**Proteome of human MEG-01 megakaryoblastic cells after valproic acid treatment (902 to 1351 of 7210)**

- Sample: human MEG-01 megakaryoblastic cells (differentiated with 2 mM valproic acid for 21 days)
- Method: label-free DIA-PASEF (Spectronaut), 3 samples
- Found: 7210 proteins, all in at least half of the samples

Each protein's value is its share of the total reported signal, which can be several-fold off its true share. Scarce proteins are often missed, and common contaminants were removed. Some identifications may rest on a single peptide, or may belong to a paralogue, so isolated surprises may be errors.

- TOMM70 – Mitochondrial import receptor subunit TOM70	200 ppm
- LSM3 – U6 snRNA-associated Sm-like protein LSm3	200 ppm
- DIDO1 – Death-inducer obliterator 1	200 ppm
- RAB11FIP1 – Rab11 family-interacting protein 1	200 ppm
- ESYT1 – Extended synaptotagmin-1	200 ppm
- PEBP1 – Phosphatidylethanolamine-binding protein 1	200 ppm
- CSK – Tyrosine-protein kinase CSK	200 ppm
- SNRPB/SNRPN – Small nuclear ribonucleoprotein-associated proteins B and B'	200 ppm
- PES1 – Pescadillo homolog	200 ppm
- OXSR1 – Serine/threonine-protein kinase OSR1	200 ppm
- TMPO – Lamina-associated polypeptide 2, isoforms beta/gamma	200 ppm
- EIF3I – Eukaryotic translation initiation factor 3 subunit I	200 ppm
- TMX1 – Thioredoxin-related transmembrane protein 1	200 ppm
- HBB – Hemoglobin subunit beta	200 ppm
- PSMB6 – Proteasome subunit beta type-6	200 ppm
- ARHGEF1 – Rho guanine nucleotide exchange factor 1	200 ppm
- CPSF6 – Cleavage and polyadenylation specificity factor subunit 6	200 ppm
- SRSF4 – Serine/arginine-rich splicing factor 4	200 ppm
- PSMC5 – 26S proteasome regulatory subunit 8	200 ppm
- ABHD14B – Putative protein-lysine deacylase ABHD14B	200 ppm
- STAT1 – Signal transducer and activator of transcription 1-alpha/beta	200 ppm
- BANF1 – Barrier-to-autointegration factor	200 ppm
- TMEM33 – Transmembrane protein 33	200 ppm
- SUCLG2 – Succinate--CoA ligase [GDP-forming] subunit beta, mitochondrial	200 ppm
- COPG1 – Coatomer subunit gamma-1	200 ppm
- SPTBN1 – Spectrin beta chain, non-erythrocytic 1	200 ppm
- THY1 – Thy-1 membrane glycoprotein	200 ppm
- SH3BGRL – Adapter SH3BGRL	200 ppm
- PYCR2 – Pyrroline-5-carboxylate reductase 2	200 ppm
- EIF4A3 – Eukaryotic initiation factor 4A-III	200 ppm
- VPS29 – Vacuolar protein sorting-associated protein 29	200 ppm
- KIF2A – Kinesin-like protein KIF2A	200 ppm
- SQOR – Sulfide:quinone oxidoreductase, mitochondrial	200 ppm
- SSR1 – Translocon-associated protein subunit alpha	200 ppm
- PSMD12 – 26S proteasome non-ATPase regulatory subunit 12	200 ppm
- NDUFB3 – NADH dehydrogenase [ubiquinone] 1 beta subcomplex subunit 3	200 ppm
- OCIAD1 – OCIA domain-containing protein 1	200 ppm
- SP140L – Nuclear body protein SP140-like protein	200 ppm
- EIF3G – Eukaryotic translation initiation factor 3 subunit G	200 ppm
- PCNP – PEST proteolytic signal-containing nuclear protein	200 ppm
- ABCB7 – Iron-sulfur clusters transporter ABCB7, mitochondrial	200 ppm
- ARPC5L – Actin-related protein 2/3 complex subunit 5-like protein	200 ppm
- PRCP – Lysosomal Pro-X carboxypeptidase	200 ppm
- NUDT21 – Cleavage and polyadenylation specificity factor subunit 5	200 ppm
- ALDH2 – Aldehyde dehydrogenase, mitochondrial	200 ppm
- DNPEP – Aspartyl aminopeptidase	190 ppm
- DNM2 – Dynamin-2	190 ppm
- DAP3 – Small ribosomal subunit protein mS29	190 ppm
- USP5 – Ubiquitin carboxyl-terminal hydrolase 5	190 ppm
- TRIQK – Triple QxxK/R motif-containing protein	190 ppm
- H1-10 – Histone H1.10	190 ppm
- CNPY2 – Protein canopy homolog 2	190 ppm
- BZW2 – eIF5-mimic protein 1	190 ppm
- SAFB2 – Scaffold attachment factor B2	190 ppm
- LASP1 – LIM and SH3 domain protein 1	190 ppm
- ACSL1 – Long-chain-fatty-acid--CoA ligase 1	190 ppm
- UBE2M – NEDD8-conjugating enzyme Ubc12	190 ppm
- UGGT1 – UDP-glucose:glycoprotein glucosyltransferase 1	190 ppm
- PDCD4 – Programmed cell death protein 4	190 ppm
- GALK1 – Galactokinase	190 ppm
- KPNA4 – Importin subunit alpha-3	190 ppm
- EIF4G1 – Eukaryotic translation initiation factor 4 gamma 1	190 ppm
- LBR – Delta(14)-sterol reductase LBR	190 ppm
- EPB41L2 – Band 4.1-like protein 2	190 ppm
- ACTL6A – Actin-like protein 6A	190 ppm
- CALU – Calumenin	190 ppm
- CLIC2 – Chloride intracellular channel protein 2	190 ppm
- TOP2A – DNA topoisomerase 2-alpha	190 ppm
- PPM1G – Protein phosphatase 1G	190 ppm
- PSMA7 – Proteasome subunit alpha type-7	190 ppm
- RTRAF – RNA transcription, translation and transport factor protein	190 ppm
- AMPD2 – AMP deaminase 2	190 ppm
- RAB10 – Ras-related protein Rab-10	190 ppm
- SAR1B – Small COPII coat GTPase SAR1B	190 ppm
- BOP1 – Ribosome biogenesis protein BOP1	190 ppm
- PRPS1 – Ribose-phosphate pyrophosphokinase 1	190 ppm
- EZR – Ezrin	190 ppm
- NT5C – 5'(3')-deoxyribonucleotidase, cytosolic type	190 ppm
- RBM14 – RNA-binding protein 14	190 ppm
- DR1 – Protein Dr1	190 ppm
- HDGF – Hepatoma-derived growth factor	190 ppm
- USP14 – Ubiquitin carboxyl-terminal hydrolase 14	190 ppm
- NSFL1C – NSFL1 cofactor p47	190 ppm
- ACLY – ATP-citrate synthase	190 ppm
- COX17 – Cytochrome c oxidase copper chaperone	190 ppm
- SNRPD1 – Small nuclear ribonucleoprotein Sm D1	190 ppm
- TPR – Nucleoprotein TPR	190 ppm
- SRP9 – Signal recognition particle 9 kDa protein	190 ppm
- SEC13 – Protein SEC13 homolog	190 ppm
- TBXAS1 – Thromboxane-A synthase	190 ppm
- AHSA1 – Activator of 90 kDa heat shock protein ATPase homolog 1	190 ppm
- ARCN1 – Coatomer subunit delta	190 ppm
- MRPS23 – Small ribosomal subunit protein mS23	190 ppm
- PPIH – Peptidyl-prolyl cis-trans isomerase H	180 ppm
- CMBL – Carboxymethylenebutenolidase homolog	180 ppm
- RPS24 – Small ribosomal subunit protein eS24	180 ppm
- ISOC1 – Isochorismatase domain-containing protein 1	180 ppm
- GALNT1 – Polypeptide N-acetylgalactosaminyltransferase 1	180 ppm
- HK2 – Hexokinase-2	180 ppm
- LYRM7 – Complex III assembly factor LYRM7	180 ppm
- U2AF1 – Splicing factor U2AF 35 kDa subunit	180 ppm
- CD53 – Leukocyte surface antigen CD53	180 ppm
- SLC25A1 – Tricarboxylate transport protein, mitochondrial	180 ppm
- OGDH – 2-oxoglutarate dehydrogenase complex component E1	180 ppm
- UPF1 – Regulator of nonsense transcripts 1	180 ppm
- DDX23 – Probable ATP-dependent RNA helicase DDX23	180 ppm
- UBA7 – Ubiquitin-like modifier-activating enzyme 7	180 ppm
- PTTG1IP – Pituitary tumor-transforming gene 1 protein-interacting protein	180 ppm
- G3BP2 – Ras GTPase-activating protein-binding protein 2	180 ppm
- ELMO1 – Engulfment and cell motility protein 1	180 ppm
- RAE1 – mRNA export factor RAE1	180 ppm
- EIF2S2 – Eukaryotic translation initiation factor 2 subunit 2	180 ppm
- CORO1B – Coronin-1B	180 ppm
- RAB14 – Ras-related protein Rab-14	180 ppm
- PSAP – Prosaposin	180 ppm
- PRMT5 – Protein arginine N-methyltransferase 5	180 ppm
- RPS21 – Small ribosomal subunit protein eS21	180 ppm
- NDUFB9 – NADH dehydrogenase [ubiquinone] 1 beta subcomplex subunit 9	180 ppm
- NDUFS8 – NADH dehydrogenase [ubiquinone] iron-sulfur protein 8, mitochondrial	180 ppm
- IGF2R – Cation-independent mannose-6-phosphate receptor	180 ppm
- PSMA2 – Proteasome subunit alpha type-2	180 ppm
- STAT5A – Signal transducer and activator of transcription 5A	180 ppm
- EFCAB5 – EF-hand calcium-binding domain-containing protein 5	180 ppm
- CPNE1 – Copine-1	180 ppm
- MAGOH/MAGOHB – Protein mago nashi homolog	180 ppm
- TBCA – Tubulin-specific chaperone A	180 ppm
- SLC2A1 – Solute carrier family 2, facilitated glucose transporter member 1	180 ppm
- RAB2A – Ras-related protein Rab-2A	180 ppm
- KPNA1 – Importin subunit alpha-5	180 ppm
- EPB41 – Protein 4.1	180 ppm
- PSMD8 – 26S proteasome non-ATPase regulatory subunit 8	180 ppm
- DGLUCY – D-glutamate cyclase, mitochondrial	180 ppm
- LRRK1 – Leucine-rich repeat serine/threonine-protein kinase 1	180 ppm
- BOD1L1 – Biorientation of chromosomes in cell division protein 1-like 1	180 ppm
- MAPRE2 – Microtubule-associated protein RP/EB family member 2	180 ppm
- MARS2 – Methionine--tRNA ligase, mitochondrial	180 ppm
- SNX2 – Sorting nexin-2	180 ppm
- CAT – Catalase	180 ppm
- LAMTOR3 – Ragulator complex protein LAMTOR3	180 ppm
- YES1 – Tyrosine-protein kinase Yes	180 ppm
- COX6C – Cytochrome c oxidase subunit 6C	180 ppm
- PFAS – Phosphoribosylformylglycinamidine synthase	180 ppm
- BAD – Bcl2-associated agonist of cell death	170 ppm
- PRPF40A – Pre-mRNA-processing factor 40 homolog A	170 ppm
- PDPR – Pyruvate dehydrogenase phosphatase regulatory subunit, mitochondrial	170 ppm
- MRPS7 – Small ribosomal subunit protein uS7m	170 ppm
- FAM184B – Protein FAM184B	170 ppm
- SEC31A – Protein transport protein Sec31A	170 ppm
- ACAA2 – 3-ketoacyl-CoA thiolase, mitochondrial	170 ppm
- BCAT2 – Branched-chain-amino-acid aminotransferase, mitochondrial	170 ppm
- ACSF2 – Medium-chain acyl-CoA ligase ACSF2, mitochondrial	170 ppm
- MRC2 – C-type mannose receptor 2	170 ppm
- STOML2 – Stomatin-like protein 2, mitochondrial	170 ppm
- STK24 – Serine/threonine-protein kinase 24	170 ppm
- SRRM2 – Serine/arginine repetitive matrix protein 2	170 ppm
- SRRT – Serrate RNA effector molecule homolog	170 ppm
- TXNDC12 – Thioredoxin domain-containing protein 12	170 ppm
- PPP5C – Serine/threonine-protein phosphatase 5	170 ppm
- SUCLG1 – Succinate--CoA ligase [ADP/GDP-forming] subunit alpha, mitochondrial	170 ppm
- RCC2 – Protein RCC2	170 ppm
- NUDT5 – ADP-sugar pyrophosphatase	170 ppm
- MRPS22 – Small ribosomal subunit protein mS22	170 ppm
- MRPL46 – Large ribosomal subunit protein mL46	170 ppm
- SAFB – Scaffold attachment factor B1	170 ppm
- PNPO – Pyridoxine-5'-phosphate oxidase	170 ppm
- SMARCA5 – SWI/SNF-related matrix-associated actin-dependent regulator of chromatin subfamily A member 5	170 ppm
- FKBP3 – Peptidyl-prolyl cis-trans isomerase FKBP3	170 ppm
- LIMS1 – LIM and senescent cell antigen-like-containing domain protein 1	170 ppm
- GCLM – Glutamate--cysteine ligase regulatory subunit	170 ppm
- CAVIN1 – Caveolae-associated protein 1	170 ppm
- IST1 – IST1 homolog	170 ppm
- SF3A3 – Splicing factor 3A subunit 3	170 ppm
- SKP1 – S-phase kinase-associated protein 1	170 ppm
- SNAP23 – Synaptosomal-associated protein 23	170 ppm
- TSPO – Translocator protein	170 ppm
- SEC23A – Protein transport protein Sec23A	170 ppm
- PMPCB – Mitochondrial-processing peptidase subunit beta	170 ppm
- MYO1G – Unconventional myosin-Ig	170 ppm
- ACIN1 – Apoptotic chromatin condensation inducer in the nucleus	170 ppm
- DIABLO – Diablo IAP-binding mitochondrial protein	170 ppm
- RCN1 – Reticulocalbin-1	170 ppm
- STIM1 – Stromal interaction molecule 1	170 ppm
- NOLC1 – Nucleolar and coiled-body phosphoprotein 1	170 ppm
- CD109 – CD109 antigen	170 ppm
- HSPA4L – Heat shock 70 kDa protein 4L	170 ppm
- PNPT1 – Polyribonucleotide nucleotidyltransferase 1, mitochondrial	170 ppm
- PTPN7 – Tyrosine-protein phosphatase non-receptor type 7	170 ppm
- AIMP2 – Aminoacyl tRNA synthase complex-interacting multifunctional protein 2	170 ppm
- ADAR – Double-stranded RNA-specific adenosine deaminase	170 ppm
- UBASH3B – Ubiquitin-associated and SH3 domain-containing protein B	170 ppm
- SUGT1 – Protein SGT1 homolog	170 ppm
- HIBCH – 3-hydroxyisobutyryl-CoA hydrolase, mitochondrial	170 ppm
- TMX3 – Protein disulfide-isomerase TMX3	170 ppm
- SRP68 – Signal recognition particle subunit SRP68	170 ppm
- TMEM160 – Transmembrane protein 160	170 ppm
- PSMB2 – Proteasome subunit beta type-2	160 ppm
- IDE – Insulin-degrading enzyme	160 ppm
- PTPA – Serine/threonine-protein phosphatase 2A activator	160 ppm
- VCY – Testis-specific basic protein Y 1	160 ppm
- FHL1 – Four and a half LIM domains protein 1	160 ppm
- KIF5C – Kinesin heavy chain isoform 5C	160 ppm
- HMGN5 – High mobility group nucleosome-binding domain-containing protein 5	160 ppm
- BET1 – BET1 homolog	160 ppm
- ANXA11 – Annexin A11	160 ppm
- PLEK – Pleckstrin	160 ppm
- RRP1 – Ribosomal RNA processing protein 1 homolog A	160 ppm
- PTPN11 – Tyrosine-protein phosphatase non-receptor type 11	160 ppm
- RRS1 – Ribosome biogenesis regulatory protein homolog	160 ppm
- DOCK2 – Dedicator of cytokinesis protein 2	160 ppm
- TUBB2A – Tubulin beta-2A chain	160 ppm
- NUTF2 – Nuclear transport factor 2	160 ppm
- HLA-DPB1 – HLA class II histocompatibility antigen, DP beta 1 chain	160 ppm
- RBM15 – RNA-binding protein 15	160 ppm
- NDUFAF2 – NADH dehydrogenase [ubiquinone] 1 alpha subcomplex assembly factor 2	160 ppm
- UCHL3 – Ubiquitin carboxyl-terminal hydrolase isozyme L3	160 ppm
- DNAJC11 – DnaJ homolog subfamily C member 11	160 ppm
- LDAH – Lipid droplet-associated hydrolase	160 ppm
- NIPSNAP2 – Protein NipSnap homolog 2	160 ppm
- LRRC47 – Leucine-rich repeat-containing protein 47	160 ppm
- CLPB – Mitochondrial disaggregase	160 ppm
- UQCRB – Cytochrome b-c1 complex subunit 7	160 ppm
- SERPINB8 – Serpin B8	160 ppm
- SLC25A22 – Mitochondrial glutamate carrier 1	160 ppm
- NOMO2 – BOS complex subunit NOMO2	160 ppm
- KYAT3 – Kynurenine--oxoglutarate transaminase 3	160 ppm
- XPO1 – Exportin-1	160 ppm
- NIBAN2 – Protein Niban 2	160 ppm
- PFKL – ATP-dependent 6-phosphofructokinase, liver type	160 ppm
- GNL3 – Guanine nucleotide-binding protein-like 3	160 ppm
- WDR3 – WD repeat-containing protein 3	160 ppm
- MARCKSL1 – MARCKS-related protein	160 ppm
- HMGN4 – High mobility group nucleosome-binding domain-containing protein 4	160 ppm
- ERAP1 – Endoplasmic reticulum aminopeptidase 1	160 ppm
- DNAJC8 – DnaJ homolog subfamily C member 8	160 ppm
- CD2AP – CD2-associated protein	160 ppm
- RRBP1 – Ribosome-binding protein 1	160 ppm
- TRMT1 – tRNA (guanine(26)-N(2))-dimethyltransferase	160 ppm
- CLTB – Clathrin light chain B	160 ppm
- PPP1CB – Serine/threonine-protein phosphatase PP1-beta catalytic subunit	160 ppm
- FLOT2 – Flotillin-2	160 ppm
- SLC35A4 – SLC35A4 upstream open reading frame protein	160 ppm
- ENPP4 – Bis(5'-adenosyl)-triphosphatase ENPP4	160 ppm
- BTK – Tyrosine-protein kinase BTK	160 ppm
- BPNT1 – 3'(2'),5'-bisphosphate nucleotidase 1	160 ppm
- CALM1/CALM2/CALM3 – Calmodulin-1	160 ppm
- BSG – Basigin	160 ppm
- TRA2A – Transformer-2 protein homolog alpha	160 ppm
- MANF – Mesencephalic astrocyte-derived neurotrophic factor	160 ppm
- TSPY9/TSPY2/TSPY3/… – Testis-specific Y-encoded protein 9	160 ppm
- RAB1B – Ras-related protein Rab-1B	160 ppm
- GNAQ – Guanine nucleotide-binding protein G(q) subunit alpha	160 ppm
- IMP3 – U3 small nucleolar ribonucleoprotein protein IMP3	160 ppm
- TPT1 – Translationally-controlled tumor protein	160 ppm
- STX12 – Syntaxin-12	160 ppm
- ZNF326 – DBIRD complex subunit ZNF326	160 ppm
- ARHGEF2 – Rho guanine nucleotide exchange factor 2	160 ppm
- ALDH1B1 – Aldehyde dehydrogenase X, mitochondrial	150 ppm
- KRR1 – KRR1 small subunit processome component homolog	150 ppm
- SDSL – Serine dehydratase-like	150 ppm
- SLC25A10 – Mitochondrial dicarboxylate carrier	150 ppm
- PPP1R18 – Phostensin	150 ppm
- MBNL1 – Muscleblind-like protein 1	150 ppm
- KDM1A – Lysine-specific histone demethylase 1A	150 ppm
- RRP9 – U3 small nucleolar RNA-interacting protein 2	150 ppm
- TBCB – Tubulin-folding cofactor B	150 ppm
- RAVER1 – Ribonucleoprotein PTB-binding 1	150 ppm
- PSMF1 – Proteasome inhibitor PI31 subunit	150 ppm
- UBR4 – E3 ubiquitin-protein ligase UBR4	150 ppm
- PDHX – Pyruvate dehydrogenase protein X component, mitochondrial	150 ppm
- NAXE – NAD(P)H-hydrate epimerase	150 ppm
- TOP2B – DNA topoisomerase 2-beta	150 ppm
- PLIN3 – Perilipin-3	150 ppm
- RMDN3 – Regulator of microtubule dynamics protein 3	150 ppm
- SSRP1 – FACT complex subunit SSRP1	150 ppm
- LARS2 – Leucine--tRNA ligase, mitochondrial	150 ppm
- CTTN – Src substrate cortactin	150 ppm
- PUM3 – Pumilio homolog 3	150 ppm
- ERI3 – ERI1 exoribonuclease 3	150 ppm
- CPT2 – Carnitine O-palmitoyltransferase 2, mitochondrial	150 ppm
- DDX1 – ATP-dependent RNA helicase DDX1	150 ppm
- TECTA – Alpha-tectorin	150 ppm
- MACF1 – Microtubule-actin cross-linking factor 1, isoforms 1/2/3/4/5	150 ppm
- ACTR1A – Alpha-centractin	150 ppm
- SLC25A12 – Electrogenic aspartate/glutamate antiporter SLC25A12, mitochondrial	150 ppm
- ECH1 – Delta(3,5)-Delta(2,4)-dienoyl-CoA isomerase, mitochondrial	150 ppm
- ECHDC1 – Ethylmalonyl-CoA decarboxylase	150 ppm
- PUS1 – Pseudouridylate synthase 1 homolog	150 ppm
- ARMT1 – Damage-control phosphatase ARMT1	150 ppm
- PAK2 – Serine/threonine-protein kinase PAK 2	150 ppm
- HNRNPUL1 – Heterogeneous nuclear ribonucleoprotein U-like protein 1	150 ppm
- ILK – Scaffold protein ILK	150 ppm
- PECAM1 – Platelet endothelial cell adhesion molecule	150 ppm
- MRPL20 – Large ribosomal subunit protein bL20m	150 ppm
- SMU1 – WD40 repeat-containing protein SMU1	150 ppm
- CACNG6 – Voltage-dependent calcium channel gamma-6 subunit	150 ppm
- MAPK1 – Mitogen-activated protein kinase 1	150 ppm
- FLNB – Filamin-B	150 ppm
- COASY – Bifunctional coenzyme A synthase	150 ppm
- PTPN6 – Tyrosine-protein phosphatase non-receptor type 6	150 ppm
- MCM5 – DNA replication licensing factor MCM5	150 ppm
- CTSD – Cathepsin D	150 ppm
- SEC63 – Translocation protein SEC63 homolog	150 ppm
- PDCD10 – Programmed cell death protein 10	150 ppm
- LAMTOR1 – Ragulator complex protein LAMTOR1	150 ppm
- TPD52 – Tumor protein D52	150 ppm
- DDAH2 – Putative hydrolase DDAH2	150 ppm
- MTA2 – Metastasis-associated protein MTA2	150 ppm
- RPL30 – Large ribosomal subunit protein eL30	150 ppm
- MRPL23 – Large ribosomal subunit protein uL23m	150 ppm
- TMCO1 – Calcium load-activated calcium channel	150 ppm
- PDCD6IP – Programmed cell death 6-interacting protein	150 ppm
- NDUFS7 – NADH dehydrogenase [ubiquinone] iron-sulfur protein 7, mitochondrial	150 ppm
- CD9 – CD9 antigen	150 ppm
- IGF2BP3 – Insulin-like growth factor 2 mRNA-binding protein 3	150 ppm
- DDX18 – ATP-dependent RNA helicase DDX18	150 ppm
- NARS2 – Asparaginyl-tRNA synthetase	150 ppm
- IMPDH2 – Inosine-5'-monophosphate dehydrogenase 2	150 ppm
- GTF3C4 – General transcription factor 3C polypeptide 4	150 ppm
- STRIP1 – Striatin-interacting protein 1	150 ppm
- RPS6KA3 – Ribosomal protein S6 kinase alpha-3	150 ppm
- MYG1 – MYG1 exonuclease	150 ppm
- CCDC47 – PAT complex subunit CCDC47	150 ppm
- XPO7 – Exportin-7	140 ppm
- EIF5 – Eukaryotic translation initiation factor 5	140 ppm
- EMC1 – ER membrane protein complex subunit 1	140 ppm
- VPS35 – Vacuolar protein sorting-associated protein 35	140 ppm
- SEMA7A – Semaphorin-7A	140 ppm
- RAB5B – Ras-related protein Rab-5B	140 ppm
- PPP1R7 – Protein phosphatase 1 regulatory subunit 7	140 ppm
- TCOF1 – Treacle protein	140 ppm
- ARPC4 – Actin-related protein 2/3 complex subunit 4	140 ppm
- KRT19 – Keratin, type I cytoskeletal 19	140 ppm
- CLINT1 – Clathrin interactor 1	140 ppm
- CD47 – Leukocyte surface antigen CD47	140 ppm
- RPS29 – Small ribosomal subunit protein uS14	140 ppm
- MYH14 – Myosin-14	140 ppm
- CYRIA – CYFIP-related Rac1 interactor A	140 ppm
- BIN2 – Bridging integrator 2	140 ppm
- LUC7L – Putative RNA-binding protein Luc7-like 1	140 ppm
- AIP – AH receptor-interacting protein	140 ppm
- NDRG1 – Protein NDRG1	140 ppm
- PNO1 – RNA-binding protein PNO1	140 ppm
- SEC24C – Protein transport protein Sec24C	140 ppm
- C11orf54 – Ester hydrolase C11orf54	140 ppm
- NDUFA12 – NADH dehydrogenase [ubiquinone] 1 alpha subcomplex subunit 12	140 ppm
- NDUFB4 – NADH dehydrogenase [ubiquinone] 1 beta subcomplex subunit 4	140 ppm
- ELAC2 – Zinc phosphodiesterase ELAC protein 2	140 ppm
- BTF3L4 – Transcription factor BTF3 homolog 4	140 ppm
- RALY – RNA-binding protein Raly	140 ppm
- MRPL1 – Large ribosomal subunit protein uL1m	140 ppm
- PSMD7 – 26S proteasome non-ATPase regulatory subunit 7	140 ppm
- HSD17B10 – 3-hydroxyacyl-CoA dehydrogenase type-2	140 ppm
- VAV1 – Proto-oncogene vav	140 ppm
- NAP1L4 – Nucleosome assembly protein 1-like 4	140 ppm
- SIAE – Sialate O-acetylesterase	140 ppm
- PPP2R2A – Serine/threonine-protein phosphatase 2A 55 kDa regulatory subunit B alpha isoform	140 ppm
- RAP1A – Ras-related protein Rap-1A	140 ppm
- SGTA – Small glutamine-rich tetratricopeptide repeat-containing protein alpha	140 ppm
- PHGDH – D-3-phosphoglycerate dehydrogenase	140 ppm
- CACYBP – Calcyclin-binding protein	140 ppm
- MOB1B – MOB kinase activator 1B	140 ppm
- CNN2 – Calponin-2	140 ppm
- DTYMK – Thymidylate kinase	140 ppm
- AHCYL1 – S-adenosylhomocysteine hydrolase-like protein 1	140 ppm
- ISG15 – Ubiquitin-like protein ISG15	140 ppm
- TNPO1 – Transportin-1	140 ppm
- PABPN1 – Polyadenylate-binding protein 2	140 ppm
- SNX3 – Sorting nexin-3	140 ppm
- FAM98B – Protein FAM98B	140 ppm
- ARHGEF6 – Rho guanine nucleotide exchange factor 6	140 ppm
- MAOB – Amine oxidase [flavin-containing] B	140 ppm
- PFDN2 – Prefoldin subunit 2	140 ppm
- TMEM70 – Transmembrane protein 70, mitochondrial	140 ppm
- GK – Glycerol kinase	140 ppm
- STRAP – Serine-threonine kinase receptor-associated protein	140 ppm
- HINT1 – Adenosine 5'-monophosphoramidase HINT1	140 ppm
- GGCT – Gamma-glutamylcyclotransferase	140 ppm
- CAPG – Macrophage-capping protein	140 ppm
- GAA – Lysosomal alpha-glucosidase	140 ppm
- NUP210 – Nuclear pore membrane glycoprotein 210	140 ppm
- NUDCD1 – NudC domain-containing protein 1	140 ppm
- PDIA5 – Protein disulfide-isomerase A5	140 ppm
- HEBP1 – Heme-binding protein 1	140 ppm
- THOC3 – THO complex subunit 3	140 ppm
- EDC4 – Enhancer of mRNA-decapping protein 4	140 ppm
- GFM1 – Elongation factor G, mitochondrial	140 ppm
- LYN – Tyrosine-protein kinase Lyn	140 ppm
- ANKHD1 – Ankyrin repeat and KH domain-containing protein 1	140 ppm
- MYL3 – Myosin light chain 3	140 ppm
- DTD1 – D-aminoacyl-tRNA deacylase 1	140 ppm
- SON – Protein SON	140 ppm
- EMG1 – Ribosomal RNA small subunit methyltransferase NEP1	140 ppm
- NIPSNAP1 – Protein NipSnap homolog 1	140 ppm
- DNAJA2 – DnaJ homolog subfamily A member 2	140 ppm
- SF1 – Splicing factor 1	130 ppm
- SNRPB2 – U2 small nuclear ribonucleoprotein B''	130 ppm
- DHX15 – ATP-dependent RNA helicase DHX15	130 ppm
- DPM1 – Dolichol-phosphate mannosyltransferase subunit 1	130 ppm
- PDAP1 – 28 kDa heat- and acid-stable phosphoprotein	130 ppm
- GNL1 – Guanine nucleotide-binding protein-like 1	130 ppm
- PHF5A – PHD finger-like domain-containing protein 5A	130 ppm
- GEMIN5 – Gem-associated protein 5	130 ppm
- LRBA – Lipopolysaccharide-responsive and beige-like anchor protein	130 ppm
- L2HGDH – L-2-hydroxyglutarate dehydrogenase, mitochondrial	130 ppm
- NEDD8 – Ubiquitin-like protein NEDD8	130 ppm
- ZC3H15 – Zinc finger CCCH domain-containing protein 15	130 ppm
- HADH – Hydroxyacyl-coenzyme A dehydrogenase, mitochondrial	130 ppm
- RPL7L1 – Ribosomal protein uL30-like	130 ppm
- HDGFL2 – Hepatoma-derived growth factor-related protein 2	130 ppm
- ANP32E – Acidic leucine-rich nuclear phosphoprotein 32 family member E	130 ppm
- FKBP5 – Peptidyl-prolyl cis-trans isomerase FKBP5	130 ppm
- PSMB3 – Proteasome subunit beta type-3	130 ppm
- ABCB1 – ATP-dependent translocase ABCB1	130 ppm
- SART3 – Spliceosome associated factor 3, U4/U6 recycling protein	130 ppm
- EIF2AK2 – Interferon-induced, double-stranded RNA-activated protein kinase	130 ppm
- RBM39 – RNA-binding protein 39	130 ppm
- RANGAP1 – Ran GTPase-activating protein 1	130 ppm
- ADPRS – ADP-ribosylhydrolase ARH3	130 ppm
- DDX47 – Probable ATP-dependent RNA helicase DDX47	130 ppm
- CHLSN – Protein cholesin	130 ppm
- RPL37A – Large ribosomal subunit protein eL43	130 ppm
- CD33 – Myeloid cell surface antigen CD33	130 ppm
- ARF3/ARF1 – ADP-ribosylation factor 3	130 ppm
- CD81 – CD81 antigen	130 ppm
- CCDC51 – Mitochondrial potassium channel	130 ppm
- RAB6B – Ras-related protein Rab-6B	130 ppm
- PNN – Pinin	130 ppm
- SPTLC1 – Serine palmitoyltransferase 1	130 ppm
- IPO5 – Importin-5	130 ppm
- SLC25A20 – Mitochondrial carnitine/acylcarnitine carrier protein	130 ppm
- FXR2 – RNA-binding protein FXR2	130 ppm
- FHL3 – Four and a half LIM domains protein 3	130 ppm
- BRI3BP – BRI3-binding protein	130 ppm
- APMAP – Adipocyte plasma membrane-associated protein	130 ppm
- UTP15 – U3 small nucleolar RNA-associated protein 15 homolog	130 ppm
- DCTN1 – Dynactin subunit 1	130 ppm
- SSR3 – Translocon-associated protein subunit gamma	130 ppm
- COPS2 – COP9 signalosome complex subunit 2	130 ppm
- QARS1 – Glutamine--tRNA ligase	130 ppm
- XRN2 – 5'-3' exoribonuclease 2	130 ppm
- SP100 – Nuclear autoantigen Sp-100	130 ppm
- ATP6V0A1 – V-type proton ATPase 116 kDa subunit a 1	130 ppm
- SRP72 – Signal recognition particle subunit SRP72	130 ppm
- WBP2 – WW domain-binding protein 2	130 ppm
- NEU1 – Sialidase-1	130 ppm
- RENBP – N-acylglucosamine 2-epimerase	130 ppm
- PCCB – Propionyl-CoA carboxylase beta chain, mitochondrial	130 ppm
- ARHGAP1 – Rho GTPase-activating protein 1	130 ppm
- SUPT16H – FACT complex subunit SPT16	130 ppm
- MLEC – Malectin	130 ppm